# Arabidopsis thaliana Autophagy-related protein 3 (ATG3)

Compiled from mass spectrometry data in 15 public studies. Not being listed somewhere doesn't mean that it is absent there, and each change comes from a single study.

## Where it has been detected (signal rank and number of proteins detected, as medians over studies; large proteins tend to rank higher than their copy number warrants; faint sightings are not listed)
- mature pollen; #1600 of 3700 (1 study)
- seedling; #2300 of 5800 (5 studies, 630 to 4500)
- cell suspension culture; #2400 of 4800 (1 study)
- root; #2900 of 6200 (4 studies, 2100 to 5400)
- whole plant; #3400 of 7700 (2 studies, 2700 to 4100)
- shoot; #3200 of 5200 (2 studies, 2800 to 3700)

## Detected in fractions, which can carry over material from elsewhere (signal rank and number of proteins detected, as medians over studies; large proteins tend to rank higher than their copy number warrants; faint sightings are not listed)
- cell suspension culture, soluble fraction; #1200 of 6000 (1 study)

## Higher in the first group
- shoots of 14-day-old Arabidopsis thaliana seedlings grown on MS Gelzan plates | proUBQ10::sfGFP-MfnG (OMY-producing) vs wild type | 4.1x (n=3)
- Arabidopsis thaliana plants | carbon starvation vs control with carbon, in atg5 knockout | 2.1x (n=4)
- Arabidopsis thaliana plants | nitrogen starvation vs control with nitrogen, in atg5 knockout | 2x (n=4)
- Arabidopsis thaliana plants | carbon starvation vs control with carbon, in atg7 knockout | 2.2x (n=4)
- Arabidopsis thaliana plants | carbon starvation vs control with carbon, in atg8 nine-gene mutant | 2.6x (n=4)
- Arabidopsis thaliana plants | nitrogen starvation vs control with nitrogen, in atg8 nine-gene mutant | 1.6x (n=4)

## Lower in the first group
- whole seedlings of Arabidopsis thaliana Col-0 grown 3 days in the dark | 72 h white light vs 0 h (etiolated) | 1.7x (n=3)
- whole seedlings of Arabidopsis thaliana Col-0 grown 3 days in the dark | 96 h white light vs 0 h (etiolated) | 1.7x (n=3)

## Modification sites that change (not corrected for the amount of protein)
- K203 ubiquitination (K-ε-GG) (Q0WWQ1): 10-day-old Arabidopsis thaliana seedlings | dexamethasone (10 µM, 6 h, VND7 induction) vs mock, in VND7-VP16-GR line | quantified only in VND7 mock (n=4)